## TWSG1 (Twisted gastrulation protein homolog 1) in Homo sapiens

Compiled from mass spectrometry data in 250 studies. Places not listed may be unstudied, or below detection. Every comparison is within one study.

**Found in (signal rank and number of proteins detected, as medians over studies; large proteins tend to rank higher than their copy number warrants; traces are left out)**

• IMR-90 cells: rank 360 of 7500 (1 study)
• urine: rank 240 of 1100 (11 studies, middle half 200 to 320)
• semen: rank 420 of 1300 (2 studies, 110 to 730)
• amniotic fluid: rank 500 of 1700 (2 studies, 260 to 740)
• aqueous humor: rank 380 of 780 (5 studies, 330 to 400)
• vitreous humor: rank 350 of 650 (2 studies, 280 to 410)
• cerebrospinal fluid: rank 460 of 1100 (7 studies, 300 to 710)
• mesangial cells: rank 1600 of 6800 (1 study)
• SK-OV-3 cells: rank 900 of 1700 (3 studies, 420 to 1400)
• skin fibroblasts: rank 1900 of 5700 (3 studies, 1600 to 2800)
• LX-2 cells: rank 2200 of 7300 (2 studies, 1600 to 2700)
• HFFF-TERT fibroblasts (Homo sapiens with human cytomegalovirus): rank 2200 of 7300 (1 study)
• synovial fibroblasts: rank 1200 of 2200 (1 study)
• cytotrophoblast progenitor cells: rank 1500 of 2900 (1 study)
• A431 cells: rank 2600 of 8000 (2 studies, 1400 to 3900)
• cancer-associated fibroblasts: rank 2400 of 6700 (2 studies, 2300 to 2500)
• SKOV3-IP1 cells: rank 2400 of 6300 (1 study)
• foreskin fibroblasts: rank 2500 of 7200 (1 study)
• MRC-5 cells: rank 2400 of 5900 (1 study)
• microglia: rank 2700 of 7200 (1 study)
• AC16 cells: rank 2800 of 6500 (2 studies, 2700 to 3000)
• fibroblasts (Homo sapiens with Murine respirovirus): rank 3100 of 7300 (1 study)
• Ishikawa cells: rank 2300 of 3900 (1 study)
• DKFZ-BT66 cells: rank 2700 of 5700 (1 study)
• SNU-387 cells: rank 2900 of 6300 (2 studies, 2000 to 3800)
• BJ-5ta cells: rank 2900 of 6400 (1 study)
• HFFF-TERT fibroblasts: rank 3000 of 6900 (2 studies, 3000 to 3100)
• HSMM-C3 cells: rank 2400 of 4100 (1 study)
• KYSE-270 cells: rank 3400 of 8300 (1 study)
• HFFF-TERT fibroblasts (Homo sapiens with Vaccinia virus): rank 3100 of 6900 (2 studies, 3000 to 3300)
• fibroblasts: rank 3200 of 7000 (4 studies, 2900 to 4400)
• BT-549 cells: rank 2200 of 3400 (1 study)
• LPS141 cells: rank 3100 of 6600 (1 study)
• PC-3 cells: rank 3500 of 7900 (2 studies, 3200 to 3700)
• renal proximal tubular epithelial cells: rank 3100 of 6400 (1 study)
• monocyte-derived macrophages: rank 2600 of 4500 (2 studies, 1500 to 3800)
• luminal progenitor cells: rank 3100 of 5800 (1 study)
• U2OS cells: rank 3500 of 7400 (7 studies, 2600 to 4100)
• dermal fibroblasts: rank 3100 of 5700 (3 studies, 1700 to 4000)
• blood outgrowth endothelial cells: rank 3700 of 8300 (1 study)
• T-REx-293 cells: rank 3900 of 8900 (1 study)
• Panc 10.05 cells: rank 3000 of 5500 (1 study)
• HEK293 cells: rank 3500 of 7200 (13 studies, middle half 2300 to 4800)
• renal proximal tubular epithelial cells (Homo sapiens with BK polyomavirus): rank 3300 of 6400 (1 study)
• sperm: rank 3100 of 5300 (2 studies, 1300 to 4800)
• MEG-01 cells: rank 3600 of 7300 (2 studies, 2300 to 4900)
• cerebral organoids: rank 3700 of 7800 (1 study)
• HFFF2 cells: rank 3500 of 6700 (1 study)
• differentiated neural progenitor cells: rank 3300 of 5900 (1 study)
• MRC-5 cells (Homo sapiens with Simian adenovirus Y25 with Severe acute respiratory syndrome coronavirus 2): rank 3300 of 5900 (1 study)
• K562 cells: rank 3500 of 6600 (10 studies, middle half 3200 to 3800)
• OVCAR-8 cells: rank 3500 of 6600 (1 study)
• embryoid bodies: rank 3700 of 7200 (1 study)
• BLM cells: rank 3800 of 7700 (1 study)
• HAP1 cells: rank 3700 of 7100 (8 studies, middle half 3100 to 4000)
• brain endothelial cells: rank 4000 of 8500 (1 study)
• iPSC-derived cardiomyocytes: rank 4100 of 8800 (2 studies, 2700 to 5500)
• QBI-293 cells: rank 3700 of 7000 (1 study)
• lung endothelial cells: rank 4100 of 8500 (1 study)
• colon: rank 3100 of 4800 (1 study)
• H441 cells: rank 3300 of 5500 (2 studies, 2000 to 4700)
• A2780 cells: rank 3900 of 7600 (2 studies, 2900 to 5000)
• neural progenitor cells: rank 3900 of 7500 (2 studies, 3700 to 4100)
• kidney endothelial cells: rank 4300 of 8500 (1 study)
• SW480 cells: rank 4300 of 8500 (1 study)
• HUVEC: rank 4500 of 8900 (2 studies, 4100 to 4800)
• cardiac endothelial cells: rank 4400 of 8400 (1 study)
• HMy2.C1R cells: rank 4200 of 7700 (1 study)
• MD55A3 cells: rank 4200 of 7700 (1 study)
• SU.86.86 cells: rank 4300 of 7900 (1 study)
• melanoma cells: rank 4100 of 7400 (1 study)
• liver endothelial cells: rank 4400 of 8400 (1 study)
• endothelial colony forming cells: rank 4400 of 8300 (1 study)
• thoracic aorta: rank 4000 of 6800 (1 study)
• N/TERT-1 keratinocytes: rank 4000 of 6900 (1 study)
• prostate cancer cells: rank 4800 of 9600 (1 study)
• HUVEC-CS cells: rank 3800 of 5900 (1 study)
• HFFF-TERT fibroblasts (Homo sapiens with Human betaherpesvirus 5): rank 3900 of 6200 (1 study)
• U-937 cells: rank 3700 of 5500 (2 studies, 2600 to 4800)
• induced pluripotent stem cells: rank 4400 of 7800 (7 studies, 2600 to 5200)
• MDA-MB-231 cells: rank 4400 of 7700 (7 studies, 2600 to 6500)
• iPSC-derived myoblasts: rank 3800 of 5700 (1 study)
• SNU-C5 cells: rank 4500 of 8000 (1 study)
• HEK293T cells: rank 4200 of 7100 (5 studies, 3100 to 5100)
• SH-SY5Y cells: rank 4700 of 8400 (2 studies, 4400 to 4900)
• aortic endothelial cells: rank 4700 of 8600 (1 study)
• iPSC-derived endothelial cells: rank 4200 of 6700 (1 study)
• SNU-C5 cells (Homo sapiens with Escherichia coli): rank 4900 of 9100 (1 study)
• astrocytes (Homo sapiens with Human immunodeficiency virus 1 with Severe acute respiratory syndrome coronavirus 2): rank 3900 of 5600 (1 study)
• pleura: rank 3800 of 5500 (1 study)
• NCI-H2030 cells: rank 4600 of 7900 (1 study)
• iPSC-derived retinal pigment epithelium: rank 4500 of 7600 (1 study)
• SW1990 cells: rank 4400 of 7000 (1 study)
• ARPE-19 cells: rank 4800 of 8300 (1 study)
• RKO cells: rank 4300 of 6500 (2 studies, 3900 to 4600)
• iPSC-derived astrocytes (Homo sapiens with JC polyomavirus): rank 4600 of 7600 (1 study)
• fibroblasts (Homo sapiens with Human betaherpesvirus 5): rank 4500 of 6900 (1 study)
• GAMG cells: rank 4400 of 6600 (1 study)
• cancer cell lines: rank 4600 of 7300 (1 study)
• THP-1 cells: rank 4500 of 6600 (2 studies, 4300 to 4700)
• 1321N1 cells: rank 5800 of 11000 (1 study)
• lentoid bodies: rank 5200 of 8700 (1 study)
• leukemic stem/progenitor cells: rank 5000 of 7800 (1 study)
• MelJuSo cells: rank 4600 of 6700 (1 study)
• SK-MEL-28 cells: rank 5900 of 11000 (1 study)
• iPSC-derived macrophages: rank 5400 of 9100 (1 study)
• Flp-In 293 cells: rank 5000 of 7700 (1 study)
• valve interstitial cells: rank 4900 of 7600 (1 study)
• EBC-1 cells: rank 4800 of 7100 (1 study)
• MDA-MB-468 cells: rank 5900 of 11000 (1 study)
• PANC-1 cells: rank 5200 of 8200 (2 studies, 5000 to 5400)
• LM2 cells: rank 4800 of 7100 (1 study)
• BT-20 cells: rank 5200 of 8100 (1 study)
• HCT116 cells: rank 5200 of 7800 (5 studies, 3700 to 5700)
• prostate cancer organoids: rank 4900 of 7100 (1 study)
• DLD-1 cells: rank 5600 of 9300 (2 studies, 5200 to 6100)
• embryonic stem cells: rank 5600 of 9000 (3 studies, 4700 to 5600)
• SK-MEL-147 cells: rank 5300 of 8000 (1 study)
• LP-1 cells: rank 5400 of 8100 (1 study)
• NCI-H1975 cells: rank 5400 of 7900 (1 study)
• head and neck squamous cell carcinoma tumor: rank 5900 of 9200 (1 study)
• ovarian tumor: rank 5800 of 8900 (1 study)
• Merkel cell carcinoma xenograft tumor (Homo sapiens with Mus musculus): rank 6900 of 11000 (1 study)

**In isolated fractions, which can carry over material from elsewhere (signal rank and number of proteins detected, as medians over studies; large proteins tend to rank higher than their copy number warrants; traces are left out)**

• colorectal cancer organoids, culture medium: rank 83 of 3700 (1 study)
• SW480 cells, culture medium: rank 130 of 5100 (1 study)
• IMR-90 cells, soluble fraction: rank 280 of 7100 (1 study)
• MHCC97L cells, culture medium: rank 120 of 1100 (1 study)
• LS1034 cells, culture medium: rank 300 of 5700 (1 study)
• 1411H cells, culture medium: rank 190 of 990 (1 study)
• dental pulp stem cells, culture medium: rank 330 of 2300 (1 study)
• fibroblasts, culture medium: rank 260 of 1300 (1 study)
• bone marrow mesenchymal stromal cells, culture medium: rank 350 of 1900 (1 study)
• stem cells from human exfoliated deciduous teeth, culture medium: rank 370 of 2100 (1 study)
• amniotic fluid, depleted of abundant proteins (Homo sapiens with Human cytomegalovirus): rank 250 of 960 (1 study)
• mesenchymal stromal cells, extracellular vesicles: rank 390 of 2200 (1 study)
• MIA PaCa-2 cells, culture medium: rank 500 of 2600 (2 studies, 370 to 630)
• COLO 205 cells, culture medium: rank 470 of 2200 (1 study)
• HUVEC, culture medium: rank 580 of 3100 (1 study)
• blood plasma, depleted of abundant proteins: rank 490 of 2200 (2 studies, 390 to 600)
• ASC52telo cells, extracellular vesicles: rank 720 of 3700 (1 study)
• HCT116 cells, culture medium: rank 580 of 2400 (2 studies, 540 to 630)
• WI-26 fibroblasts, culture medium: rank 580 of 2000 (1 study)
• MDA-MB-231 cells, membranes: rank 890 of 4300 (1 study)
• PANC-1 cells, culture medium: rank 760 of 2800 (1 study)
• iPSC-derived astrocytes, culture medium: rank 800 of 3100 (1 study)

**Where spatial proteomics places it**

• endoplasmic reticulum (UniProt gives secreted): MRC-5 cells, fibroblasts, HEK293 cells, THP-1 cells
• nucleosol (UniProt gives secreted): HCC827 cells, MCF7 cells, NCI-H322 cells

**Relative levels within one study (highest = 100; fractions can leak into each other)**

• endometrium cancer cell lines 100, bone cancer cell lines 92, soft tissue cancer cell lines 87, urinary tract cancer cells 75, down to liver cancer cell lines 23
• HCC1937 cells 100, BT-549 cells 85, HCC1187 cells 79, HCC1954 cells 54, down to SK-BR-3 cells 27
• HCC1143 cells 100, MDA-MB-157 cells 87, CAL-51 cells 77, HCC38 cells 63, down to T47D cells 20
• HCC1937 cells 100, MDA-MB-468 cells 75, BT-549 cells 59, MDA-MB-231 cells 57, down to SUM185PE cells 22
• foreskin fibroblasts 100, embryoid bodies 53, induced pluripotent stem cells 44
• KYSE-270 cells 100, SU.86.86 cells 63, TT cells 15, COR-L24 cells 12
• CAL-33 cells 100, HEK293T cells 76, SK-N-AS cells 68, Jurkat cells 36
• U2OS cells 100, RPE1 cells 47, HCT116 cells 35, HEK293T cells 28
• HLE cells 100, SNU-387 cells 89, HLF cells 67, PH5CH hepatocytes 55, down to PLC/PRF/5 cells 42
• LPS141 cells 100, A431 cells 92, BLM cells 87, NCI-H2030 cells 57, down to MCF7 cells 9
• Panc 10.05 cells 100, SW1990 cells 46, MIA PaCa-2 cells 33, HPAC cells 21, down to AsPC-1 cells 3
• K562 cells 100, U2OS cells 38, RKO cells 21, HEK293 cells 10, down to A549 cells 2
• HLE cells 100, SNU-387 cells 88, HLF cells 67, PH5CH cells 55, down to PH5CH-LTm cells 16
• NCI-H1975 cells culture medium 100, NCI-H1437 cells culture medium 21, NCI-H23 cells culture medium 14

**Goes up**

• human BT-549 breast cancer cells vs human MCF-10A breast epithelial cells | BT-549 triple-negative breast cancer cells vs non-tumorigenic MCF-10A cells | 11× (n=9)
• secreted proteins in conditioned medium of cultured human cells | STM METTL3 inhibitor vs DMSO | 1.5× (n=4)
• human GSC456 glioblastoma stem cells | YRDC knockdown vs control knockdown, both in high threonine medium | 1.4× (n=4)
• human HCT116 colorectal cancer cells | BRG1 knockout after 8 months vs early time point | 1.9× (n=2)
• human HEK293T cells | chronic heat stress 39 °C for 1 day vs 37 °C, wild type | 2× (n=3)
• human HEK293T cells | chronic heat stress 39 °C for 4 days vs 37 °C, wild type | 2.2× (n=3)
• human HEK293T cells | chronic heat stress 39 °C for 4 days vs 37 °C, Hsp90α knockout | 1.7× (n=3)
• human HEK293T cells | chronic heat stress 39 °C for 4 days vs 37 °C, Hsp90β knockout | 1.6× (n=3)
• human HEK293T cells | MG132 vs DMSO in complete medium | 1.6× (n=4)
• human HFFF-TERT fibroblasts | MG132 (from 2 h after infection) vs no MG132, in vaccinia virus infection at 12 h | 1.3× (n=3)
• human HT-1080 fibrosarcoma cells | elesclomol with CuCl2 vs vehicle (DMSO) | 1.5× (n=3)
• proliferative early-passage human IMR90 lung fibroblasts | DMAG-17 (3 days) vs untreated | 1.7× (n=3)
• human induced pluripotent stem cells differentiated into keratinocytes in culture | passage 0 vs day 17 of differentiation | 2.1× (n=5)
• human K029A melanoma cells | pitavastatin plus GGPP vs pitavastatin alone, in BRAF-inhibitor resistant cells | 1.6× (n=3)
• lysosomes isolated by Lyso-IP from human K562 CRISPRi cells (total lysosomal extract) | ATP6V1E1 knockdown vs non-targeting control | 1.5× (n=3)
• human KGN granulosa tumor cells | PUM2 siRNA vs non-targeting siRNA | 1.9× (n=3)
• FACS-sorted green-labelled human M1B26 cells (transformed MCF10A derivative) vs FACS-sorted red-labelled human MCF10A breast epithelial cells | transformed M1B26 cells vs MCF10A cells | 2.3× (n=5)
• IL-2 expanded human MAIT cells isolated from blood and cultured | stimulation (anti-CD3/CD28, IL-12, IL-18, 18 h) vs IL-2 only | 6.5× (n=4)
• human MDA-MB-231 breast cancer cells vs human MCF-10A breast epithelial cells | MDA-MB-231 triple-negative breast cancer cells vs non-tumorigenic MCF-10A cells | 3.1× (n=9)
• human OCI-Ly8 diffuse large B cell lymphoma cells | DOT1L inhibitor plus EZH2 inhibitor vs DMSO | 1.9× (n=4)
• human PANC-1 pancreatic cancer cells | RMC-7977 (168 h) vs DMSO | 2.3× (n=3)
• human pancreatic ductal adenocarcinoma cells | sotorasib (3 days) vs DMSO | 1.5× (n=3)
• human PaTu-8902 pancreatic cancer cells | 500 nM brequinar (7 days) vs DMSO | 1.4× (n=3)
• human PC3 prostate cancer cells vs human RWPE-1 benign prostate epithelial cells | PC3 prostate cancer cells vs benign RWPE-1 cells, both in MEM | quantified only in PC3 (n=3)
• human RPE1 cells arrested in G1 with palbociclib | palbociclib alone (enlarged) vs palbociclib plus Torin1 for 6 days | 1.8× (n=3)
• in vitro differentiated human SGBS adipocytes | 10 µM TBBPS vs DMSO (8 days) | 1.6× (n=4)
• in vitro differentiated human SGBS adipocytes | 10 µM TCBPS vs DMSO (8 days) | 2.5× (n=4)
• human U2OS cells | EL133 vs Bardoxolone | 1.7× (n=4)
• urine of people in living kidney transplantation | recipients 4 weeks after transplantation vs donors before transplantation | 2× (n=23)
• urine of people in living kidney transplantation | recipients 1 year after transplantation vs donors before transplantation | 3.1× (n=4)
• secreted proteins in culture medium of human WI-26 fibroblasts | GRASP55 knockout vs wild type | 1.5× (n=4)

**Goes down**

• human BT474 breast cancer cells | 20 µM E2 vs untreated | 2.3× (n=4)
• cerebrospinal fluid from human patients | subarachnoid hemorrhage vs control | 1.7× (n=4)
• cultured human cells (FamC set) | Torin vs DMSO | 1.7× (n=4)
• human neural stem cells differentiated in culture for 14 days vs human neural stem cells in culture | 14 days of differentiation (PBS) vs undifferentiated | 2.5× (n=3)
• adipocytes differentiated in culture from stromal vascular fraction cells of human subcutaneous adipose tissue | rosiglitazone vs solvent control | 2× (n=7)
• culture medium of human HaCaT keratinocytes | V8 protease (24 h) vs vehicle control | quantified only in vehicle control (n=5)
• human HCT116 cells with auxin-inducible degron-tagged UPF1 | auxin-induced UPF1 depletion (15 h) vs DMSO | 1.6× (n=5)
• human HCT116 cells with auxin-inducible degron-tagged UPF1 | auxin-induced UPF1 depletion (18 h) vs DMSO | 1.7× (n=5)
• human HCT116 cells with auxin-inducible degron-tagged UPF1 | auxin-induced UPF1 depletion (24 h) vs DMSO | 1.8× (n=4)
• human HEK293 cells | BI03058451 (1 µM, 24 h) vs DMSO | 1.4× (n=3)
• human HEK293 cells | cycloheximide (100 µg/ml, 24 h) vs DMSO | 1.3× (n=3)
• human HEK293 cells | CC-885 (1 µM, 24 h) vs DMSO | 1.4× (n=3)
• human HEK293 wild-type cells | hypoxia (1% O2, 1 week) vs normoxia (21% O2) | 2.1× (n=3)
• human HEK293T cells | 10-fold excess cysteine vs complete medium (24 h) | 2.1× (n=4)
• human HFFF-TERT telomerase-immortalised foreskin fibroblasts | MVA infection (4 h) vs mock-infected | 1.8× (n=2)
• human HFFF-TERT telomerase-immortalised foreskin fibroblasts | MVA infection (8 h) vs mock-infected | 2.4× (n=2)
• human HFFF-TERT telomerase-immortalised foreskin fibroblasts | MVA infection (12 h) vs mock-infected | 2.5× (n=2)
• human HFFF-TERT telomerase-immortalised foreskin fibroblasts | MVA infection (18 h) vs mock-infected | 2.5× (n=2)
• human HFFF-TERT telomerase-immortalised foreskin fibroblasts | MVA infection with cytosine arabinoside (18 h) vs mock-infected | 2.6× (n=2)
• human HMC3 microglial cells | Torin2 (24 h) vs DMSO | 1.9× (n=3)
• proliferative early-passage human IMR90 lung fibroblasts | hydrogen peroxide (2 h, lysed 24 h later) vs untreated | 1.8× (n=3)
• induced hepatocytes differentiated from human iPSCs in culture vs human induced pluripotent stem cells | induced hepatocytes vs iPSCs, both control | 4.8× (n=5)
• human hiPSC-derived Ngn2-induced neurons vs human hiPSCs | Ngn2-induced neurons (18 days) vs hiPSCs | 20× (n=2)
• human iPSC-derived cells carrying doxycycline-inducible NGN2, cultured feeder-free | day 7 of neuronal induction vs undifferentiated iPSCs | 12× (n=3)
• human iPSC-derived cells carrying doxycycline-inducible NGN2, cultured feeder-free | day 14 of neuronal induction vs undifferentiated iPSCs | 6.3× (n=3)
• human induced pluripotent stem cells 201B7 vs human dermal fibroblasts HDF1388 in culture | iPSC 201B7 vs parental dermal fibroblasts | 3.4× (n=3)
• human KOLF2.1J iPSCs differentiated into neurons in culture | day 7 of neuronal differentiation vs undifferentiated iPSCs | quantified only in day 0 (n=5)
• human KOLF2.1J iPSCs differentiated into neurons in culture | day 10 of neuronal differentiation vs undifferentiated iPSCs | quantified only in day 0 (n=5)
• human KOLF2.1J iPSCs differentiated into neurons in culture | day 14 of neuronal differentiation vs undifferentiated iPSCs | quantified only in day 0 (n=5)
• human KOLF2.1J iPSCs differentiated into neurons in culture | day 21 of neuronal differentiation vs undifferentiated iPSCs | quantified only in day 0 (n=5)
• human KOLF2.1J iPSCs differentiated into neurons in culture | day 28 of neuronal differentiation vs undifferentiated iPSCs | quantified only in day 0 (n=5)
• human JMSU1 bladder cancer cells | erdafitinib-resistant vs parental | 1.7× (n=3)
• human K029A melanoma cells | chronic BRAF-inhibitor resistant vs parental, both DMSO-treated | 2.2× (n=3)
• human K562 cells | 10-fold excess cysteine vs complete medium (24 h) | 1.5× (n=4)
• RNA-crosslinked protein interphase (OOPS) from human KU812 cells | RUNX1 depletion vs control | 1.4× (n=3)
• human LNCaP cells | compound T (48 h) vs DMSO | 1.8× (n=3)
• human LUHMES cells differentiated towards neurons in culture | day 15 of differentiation vs day 0, wild type | quantified only in WT day 0 (n=3)
• serum-free culture medium of human MDA-MB-231 breast cancer cells | palbociclib (7 days) vs DMSO | 1.5× (n=3)
• human MIA PaCa-2 pancreatic cancer cells | JPH203 vs untreated | 1.3× (n=3)
• human NCI-H660 cells | compound T (48 h) vs DMSO | 1.7× (n=3)
• conditioned medium of human pancreatic stellate cells | crenolanib vs PDGFB | 1.8× (n=3)
• human ReNcell neural stem cells differentiated into neurons | day 3 vs day 0 of neuronal induction, 2D culture | 1.6× (n=2)
• human ReNcell neural stem cells differentiated into neurons | day 8 vs day 0 of neuronal induction, 2D culture | 1.7× (n=2)
• human ReNcell neural stem cells differentiated into neurons | day 18 vs day 0 of neuronal induction, 2D culture | 2.2× (n=2)
• human ReNcell neural stem cells differentiated into neurons | day 8 vs day 0 of neuronal induction, 3D culture | 1.5× (n=2)
• human ReNcell neural stem cells differentiated into neurons | day 18 vs day 0 of neuronal induction, 3D culture | 1.9× (n=2)
• human SH-SY5Y neuroblastoma cells | differentiation for 10 days vs undifferentiated, wild type | 1.9× (n=3)
• human SKOV3-IP1 ovarian cancer cells | 500 nM decitabine vs untreated | 3.2× (n=3)
• human U1 promonocytic cells latently infected with HIV-1 | DON vs untreated | 1.3× (n=3)
• human U1 promonocytic cells latently infected with HIV-1 | DON plus prostratin vs untreated | 1.4× (n=3)
• human U251 glioblastoma cells carrying doxycycline-inducible shRNA | DYRK1A knockdown (doxycycline 72 h) vs same cells without doxycycline | 1.6× (n=3)
• human U251 glioblastoma cells under continuous temozolomide treatment | temozolomide for 6 days vs untreated | 7× (n=5)
• human U2OS cells | Bardoxolone vs DMSO | 1.8× (n=4)
• urine of adult people | CKD stage 5 vs healthy controls | 5× (n=6)
• urine of adult people | CKD stage 5 vs CKD stage 1 | 4.2× (n=9)
• urine of human adults | Crohn's disease vs healthy controls | 3.4× (n=50)

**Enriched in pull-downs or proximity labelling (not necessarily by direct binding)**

• culture medium of human 293T cells | biotinylated glycoproteins vs non-biotinylated background, parental cells | quantified only in PAR secretome (n=4)
• culture medium of human 293T cells | biotinylated glycoproteins vs non-biotinylated background, TECPR2 mutant cells | quantified only in MUT secretome (n=4)

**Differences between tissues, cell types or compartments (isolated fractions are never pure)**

• Homo sapiens | cancer-associated fibroblasts vs cancer cell lines | 5.6× higher (n=3)
• Homo sapiens CD4+ T cells | membrane/organelle fraction vs cytosol, resting cells | 2.2× higher (n=3)
• Homo sapiens | fibroblasts vs iPSCs | 2.3× higher (n=3)